Homo sapiens ALOX15 (Polyunsaturated fatty acid lipoxygenase ALOX15) [P16050]

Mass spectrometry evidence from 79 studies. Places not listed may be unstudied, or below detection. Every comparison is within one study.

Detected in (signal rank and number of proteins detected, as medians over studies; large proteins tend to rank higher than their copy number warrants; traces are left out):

* monocyte-derived dendritic cells | no. 4 of 2100 (1 study)
* monocyte-derived mature dendritic cells | no. 27 of 3900 (1 study)
* mature monocyte-derived dendritic cells (Homo sapiens with human herpesvirus 1) | no. 27 of 3800 (1 study)
* monocyte-derived mature dendritic cells (Homo sapiens with Human alphaherpesvirus 2) | no. 31 of 3900 (1 study)
* mature monocyte-derived dendritic cells (Homo sapiens with human herpesvirus 2) | no. 31 of 3800 (1 study)
* monocyte-derived mature dendritic cells (Homo sapiens with Human alphaherpesvirus 1) | no. 32 of 3900 (1 study)
* mature monocyte-derived dendritic cells | no. 32 of 3800 (1 study)
* air-liquid interface bronchial epithelial cultures (Homo sapiens with Rhinovirus C) | no. 31 of 1900 (1 study)
* nasal epithelium ALI culture | no. 61 of 4300 (1 study)
* upper respiratory tract swabs (Homo sapiens with Severe acute respiratory syndrome coronavirus 2) | no. 33 of 1200 (1 study)
* nasal epithelium ALI culture (Homo sapiens with Severe acute respiratory syndrome coronavirus 2) | no. 71 of 4300 (1 study)
* nasal secretions | no. 95 of 1400 (1 study)
* small airway | no. 130 of 2600 (1 study)
* lung airway cells | no. 110 of 1500 (1 study)
* honeycomb cyst airway | no. 280 of 3500 (1 study)
* bronchial epithelial cells | no. 350 of 3700 (1 study)
* olfactory mucosa | no. 340 of 3300 (1 study)
* nasopharyngeal swab (Homo sapiens with Severe acute respiratory syndrome coronavirus 2) | no. 60 of 100 (1 study)
* vertebra bone marrow | no. 580 of 5400 (1 study)
* nasal mucosa | no. 460 of 2400 (2 studies, 430 to 480)
* bronchoalveolar lavage fluid | no. 450 of 1900 (4 studies, 250 to 1200)
* vertebral bone marrow | no. 290 of 760 (1 study)
* pelvis bone marrow | no. 800 of 5500 (1 study)
* esophageal epithelium | no. 590 of 2500 (1 study)
* blood neutrophils | no. 710 of 3500 (6 studies, 240 to 1400)
* pelvis | no. 1300 of 5400 (1 study)
* esophagus | no. 900 of 2500 (2 studies, 300 to 1500)
* skin | no. 1100 of 3400 (3 studies, 970 to 3500)
* vertebra | no. 1400 of 5700 (1 study)
* visceral adipose tissue | no. 820 of 1900 (2 studies, 640 to 1000)
* embryoid bodies | no. 1300 of 4700 (1 study)
* drain fluid | no. 760 of 1200 (1 study)
* sputum | no. 970 of 1800 (3 studies, 520 to 1300)
* skull bone marrow | no. 1600 of 4300 (1 study)
* surgical drain fluid | no. 1100 of 1700 (1 study)
* skull | no. 2000 of 5100 (1 study)
* ileum | no. 1700 of 3500 (1 study)
* low-density neutrophils | no. 1700 of 3100 (1 study)
* thoracic aorta | no. 2600 of 6800 (1 study)
* macrophages | no. 2000 of 3900 (1 study)
* right atrial appendage | no. 2000 of 3900 (1 study)
* MUTZ-3 cells | no. 2200 of 4200 (1 study)
* choroid plexus organoids | no. 2700 of 6300 (1 study)
* intestine | no. 1800 of 2600 (1 study)
* colon mucosa | no. 2400 of 4200 (1 study)
* colon | no. 3000 of 5800 (2 studies, 1800 to 4200)
* colorectal tumor | no. 3700 of 8000 (2 studies, 3400 to 4000)
* cerebral organoids | no. 3600 of 6500 (2 studies, 3100 to 4100)
* AML cells | no. 3700 of 6000 (1 study)
* lung tumor | no. 3700 of 5900 (2 studies, 3100 to 4300)
* colorectal adenoma | no. 3800 of 6300 (2 studies, 2900 to 4800)
* pleura | no. 3900 of 5500 (1 study)
* pancreatic neuroendocrine neoplasm | no. 4800 of 7000 (1 study)
* LNCaP cells | no. 5500 of 8800 (1 study)

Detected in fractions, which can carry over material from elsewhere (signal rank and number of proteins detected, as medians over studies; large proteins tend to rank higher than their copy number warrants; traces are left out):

* CD14+ monocytes, cell surface | no. 64 of 500 (1 study)
* nasal epithelial cells, mucus | no. 190 of 4000 (1 study)
* bronchial epithelial cells, mucus | no. 230 of 4000 (1 study)
* neutrophils, cytosol | no. 320 of 1500 (1 study)
* bronchoalveolar lavage fluid, depleted of abundant proteins | no. 390 of 1700 (1 study)
* ascites, extracellular vesicles | no. 580 of 2900 (1 study)
* rhabdomyosarcoma cells, membranes | no. 840 of 4500 (1 study)

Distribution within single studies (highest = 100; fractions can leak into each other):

* LCC2 cells 100, HCC1954 cells 81, MCF7 cells 58, HCC1187 cells 38, down to BT-549 cells 25

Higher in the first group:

* term vs second trimester gestation, in extracellular vesicles isolated from human amniotic fluid: 3× (n=6)
* 90 days of differentiation vs undifferentiated stem cells, in human neocortex-derived neuroepithelial stem cell cultures: 2.4× (n=3)
* 120 days of differentiation vs undifferentiated stem cells, in human neocortex-derived neuroepithelial stem cell cultures: 1.5× (n=2)
* active eosinophilic esophagitis vs controls without active disease, in esophageal biopsies from people: 12× (n=15)
* eosinophilic esophagitis vs healthy control, in esophageal epithelial biopsies from adults: 3.9× (n=10)
* ulcer edge vs paired non-involved tissue, in ileal biopsies from patients with Crohn's disease: 1.6× (n=8)
* classical Hodgkin lymphoma cells vs germinal centre B cells, in laser-microdissected cells from FFPE lymph node tissue of a patient with composite lymphoma: 5.2× (n=4, technical repeats)
* M2a vs M1 polarization, both in 2D culture, in human macrophages cultured on type I collagen: 36× (n=2)
* M2a (M-CSF, then IL-4 and IL-13) vs M1 (GM-CSF, then LPS and IFN-γ), in primary human monocyte-derived macrophages differentiated in vitro from blood CD14+ monocytes: 110× (n=4)
* elexacaftor/tezacaftor/ivacaftor therapy (3 months) vs before therapy, in cystic fibrosis, in sputum of adults and adolescents: 5.2× (n=33)
* primary ciliary dyskinesia vs cystic fibrosis before therapy, in sputum of adults and adolescents: 4.9× (n=29)
* ELX/TEZ/IVA treatment vs baseline before treatment, in sputum of people with cystic fibrosis: 2.9× (n=23)
* M2-like polarization (IL-4 + IL-13) vs M0 macrophages, in PMA-differentiated human THP-1 macrophages: quantified only in M2 (n=3)
* reconditioning with whole blood vs decellularized, in tissue-engineered human veins: 3.9× (n=15)

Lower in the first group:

* IFNγ plus LPS vs IL-4 (48 h), in macrophages differentiated from human induced pluripotent stem cells: quantified only in M2 IL-4 (n=3)
* compound T (48 h) vs DMSO, in human LNCaP cells: quantified only in LNCaP DMSO (n=3)
* M1 polarization (LPS + IFN-gamma) vs M2 polarization (IL-4 + IL-13), in in vitro polarized macrophages derived from blood monocytes of healthy donors: 1500× (n=3)
* CAF-induced MDSC vs immature dendritic cells, in monocyte-derived myeloid cells from healthy human blood donors: quantified only in Immature DC (n=3)

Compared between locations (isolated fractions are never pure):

* FOXJ1-positive vs FOXJ1-negative epithelium, in laser-microdissected epithelial cells from human fallopian tube lesions and high-grade serous carcinoma: 2.8× higher (n=25)
* low-density vs normal-density neutrophils, both from G-CSF-treated donors, in Homo sapiens: 14× lower (n=6)
* visceral vs subcutaneous adipose tissue, in Homo sapiens: 2.6× higher (n=32)